# TG 22:5_38:6

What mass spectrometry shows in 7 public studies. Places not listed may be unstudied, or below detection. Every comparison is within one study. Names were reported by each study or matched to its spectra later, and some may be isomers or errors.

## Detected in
blood plasma (Homo sapiens)  2 studies
liver (Mus musculus)  2 studies
MCF-7 cells (Homo sapiens)  1 study
T-47D cells (Homo sapiens)  1 study
A549 cells (Homo sapiens)  1 study
liver tumor (Mus musculus)  1 study

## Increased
doxycycline vs no doxycycline, luciferase construct, in human A549 lung cancer cells with doxycycline-inducible NRF2 shRNA and rescue construct: 1.7-fold (n=4)
TLR3 ligand (48 h) vs no ligand, both preloaded with acetylated LDL, in bone marrow-derived macrophages from male C57BL/6J mice: 3.3-fold (n=4)
TLR4 ligand (48 h) vs no ligand, both preloaded with acetylated LDL, in bone marrow-derived macrophages from male C57BL/6J mice: 4-fold (n=4)
TLR7 ligand (48 h) vs no ligand, both preloaded with acetylated LDL, in bone marrow-derived macrophages from male C57BL/6J mice: 3.9-fold (n=4)
high fat diet vs control diet, both PBS injected, in liver of adult male C57BL/6N mice: 13-fold (n=4)
giredestrant (1 nM, 7 days) vs DMSO, in human MCF-7 breast cancer cells: 2.5-fold (n=4)
giredestrant plus palbociclib (7 days) vs DMSO, in human MCF-7 breast cancer cells: 5.5-fold (n=4)
giredestrant (1 nM, 7 days) vs DMSO, in human T-47D breast cancer cells: 1.5-fold (n=4)
giredestrant plus palbociclib (7 days) vs DMSO, in human T-47D breast cancer cells: 1.7-fold (n=4)

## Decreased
NRF2 Neh4,5 mutant vs luciferase construct, both with doxycycline, in human A549 lung cancer cells with doxycycline-inducible NRF2 shRNA and rescue construct: 1.7-fold (n=4)